TG 18:1_34:1

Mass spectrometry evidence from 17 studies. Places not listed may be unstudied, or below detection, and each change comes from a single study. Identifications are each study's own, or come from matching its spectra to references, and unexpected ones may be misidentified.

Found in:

blood plasma (Homo sapiens) — 4 studies
liver (Mus musculus) — 2 studies
blood serum (Bos taurus) — 1 study
melanoma xenograft tumor (Homo sapiens with Mus musculus) — 1 study
blood serum (Homo sapiens) — 1 study
umbilical cord blood plasma (Homo sapiens) — 1 study
MCF-7 cells (Homo sapiens) — 1 study
T-47D cells (Homo sapiens) — 1 study
feces (Homo sapiens) — 1 study
A549 cells (Homo sapiens) — 1 study
T3M4 cells (Homo sapiens) — 1 study
bone marrow-derived macrophages (Mus musculus) — 1 study
liver tumor (Mus musculus) — 1 study
blood plasma (Mus musculus) — 1 study
liver (Rattus norvegicus) — 1 study

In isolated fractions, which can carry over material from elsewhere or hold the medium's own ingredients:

SH-SY5Y cells, endolysosomes (Homo sapiens) — 1 study

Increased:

long-chain triglyceride ketogenic diet vs control diet — plasma of mice bearing WM47 human melanoma xenografts — 1.9-fold (n=7)
acetylated LDL preload vs untreated — bone marrow-derived macrophages from male C57BL/6J mice — 4.7-fold (n=4)
TLR2 ligand (48 h) vs untreated — bone marrow-derived macrophages from male C57BL/6J mice — 2.9-fold (n=4)
TLR3 ligand (48 h) vs untreated — bone marrow-derived macrophages from male C57BL/6J mice — 16-fold (n=4)
TLR4 ligand (48 h) vs untreated — bone marrow-derived macrophages from male C57BL/6J mice — 45-fold (n=4); this study has 7 more such comparisons
TLR4 ligand (24 h) vs untreated — bone marrow-derived macrophages differentiated in culture from C57BL/6J mice — 1.5-fold (n=4)
TLR2 ligand (48 h) vs untreated — bone marrow-derived macrophages differentiated in culture from C57BL/6J mice — 3.9-fold (n=4)
TLR3 ligand (48 h) vs untreated — bone marrow-derived macrophages differentiated in culture from C57BL/6J mice — 8.7-fold (n=4)
TLR4 ligand (48 h) vs untreated — bone marrow-derived macrophages differentiated in culture from C57BL/6J mice — 10-fold (n=4); this study has 2 more such comparisons
TLR2 ligand (48 h) vs untreated, wild type — bone marrow-derived macrophages from C57BL/6J mice — 4.3-fold (n=4)
TLR3 ligand (48 h) vs untreated, wild type — bone marrow-derived macrophages from C57BL/6J mice — 5.7-fold (n=3)
TLR4 ligand (48 h) vs untreated, wild type — bone marrow-derived macrophages from C57BL/6J mice — 12-fold (n=4)
TLR2 ligand (48 h) vs untreated, TRIF knockout — bone marrow-derived macrophages from C57BL/6J mice — 4.1-fold (n=4); this study has 2 more such comparisons
TLR2 ligand (48 h) vs untreated — bone marrow-derived macrophages from C57BL/6J mice — 3.9-fold (n=4)
TLR3 ligand (48 h) vs untreated — bone marrow-derived macrophages from C57BL/6J mice — 18-fold (n=4)
TLR4 ligand (48 h) vs untreated — bone marrow-derived macrophages from C57BL/6J mice — 15-fold (n=4)
TLR7 ligand (48 h) vs untreated — bone marrow-derived macrophages from C57BL/6J mice — 14-fold (n=4); this study has 2 more such comparisons
interferon-gamma vs untreated — bone marrow-derived macrophages from C57BL/6J mice, wild-type — 1.9-fold (n=4)
TLR3 ligand vs untreated — bone marrow-derived macrophages from C57BL/6J mice, wild-type — 4.5-fold (n=4)
TLR4 ligand vs untreated — bone marrow-derived macrophages from C57BL/6J mice, wild-type — 4.8-fold (n=4)
TLR4 ligand plus interferon-gamma vs untreated — bone marrow-derived macrophages from C57BL/6J mice, wild-type — 9.3-fold (n=4); this study has 3 more such comparisons
high fat diet vs control diet, both PBS injected — liver of adult male C57BL/6N mice — 10-fold (n=4)
chronic 10% CCl4 vs olive oil control — liver of adult male mice — 1.6-fold (n=6)
palbociclib (200 nM, 7 days) vs DMSO — human MCF-7 breast cancer cells — 1.7-fold (n=4)
giredestrant plus palbociclib (7 days) vs DMSO — human MCF-7 breast cancer cells — 2.6-fold (n=4)

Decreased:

giredestrant (1 nM, 7 days) vs DMSO — human T-47D breast cancer cells — 1.7-fold (n=4)
giredestrant plus palbociclib (7 days) vs DMSO — human T-47D breast cancer cells — 2.8-fold (n=4)